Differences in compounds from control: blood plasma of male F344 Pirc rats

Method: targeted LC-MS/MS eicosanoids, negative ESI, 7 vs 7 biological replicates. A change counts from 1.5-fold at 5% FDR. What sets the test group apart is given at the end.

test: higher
PGE3  150×, q=4e-10
RvE2  40×, q=3e-07
8(9)-EpETE  38×, q=5e-08
11(12)-EpETE  37×, q=3e-08
Lipoxin A5  35×, q=5e-08
9-HEPE  32×, q=5e-08
LTB5  26×, q=3e-07
8-HEPE  25×, q=5e-08
5-HEPE  25×, q=3e-08
12-HEPE  22×, q=1e-08
14(15)-EpETE  19×, q=7e-09
11-HEPE  18×, q=3e-07
18-HEPE  17×, q=6e-08
15(S)-HEPE  15×, q=5e-08
Bicyclo-PGE2  11×, q=3e-07
12-oxo-LTB4  9×, q=2e-05
PGJ2  8.2×, q=5e-07
Protectin D1 n-3 DPA  8.2×, q=2e-05
Maresin 1 n-3 DPA  6.9×, q=3e-05
15-OxoETE  5.2×, q=7e-07
13,14-Dihydro-15-keto PGE2  4.3×, q=0.0005
Prostaglandin A2  3.8×, q=0.0003
9-OxoOTrE  3×, q=0.01
Resolvin D6  2.9×, q=0.008
9-OxoODE  2.3×, q=0.03
19,20-DiHDPA  1.7×, q=0.05

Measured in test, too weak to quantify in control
PGD3  7/7 replicates

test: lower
5-HETrE  4.7×, q=0.003
5,6-DiHETrE  4.4×, q=1e-05
TXB2  4.2×, q=0.006
13(S)-HOTrE(g)  4.2×, q=0.0003
12-HETE  3.4×, q=0.0006
9-HETE  3.3×, q=0.006
5-OxoETE  3.1×, q=0.002
15-HETE  3.1×, q=0.001
8-HETE  3×, q=0.007
8,9-DiHETrE  2.9×, q=0.0002
11,12-DiHETrE  2.9×, q=0.0006
11-HETE  2.6×, q=0.01
tetranor-12-HETE  2.1×, q=0.02
14,15-DiHETrE  2.1×, q=0.001

The two groups: high-dose TP-252 vs control diet. Male F344 Pirc rats, which carry an Apc mutation and develop colon tumours, were fed either high-dose TP-252 (3% EPA) or a control AIN-93G diet for 20 weeks. TP-252 is a chemically stable EPA derivative. Dietary EPA shifts eicosanoid synthesis away from arachidonic acid toward omega-3 products. Plasma oxylipins were measured by targeted LC-MS/MS.

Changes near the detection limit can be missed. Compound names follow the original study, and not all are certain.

PGE3, an EPA-derived cyclooxygenase product, shows the largest rise, followed by RvE2, the EpETEs, lipoxin A5, LTB5 and the HEPEs. On the omega-6 side, HETEs, DiHETrEs, 5-HETrE and TXB2 are lower.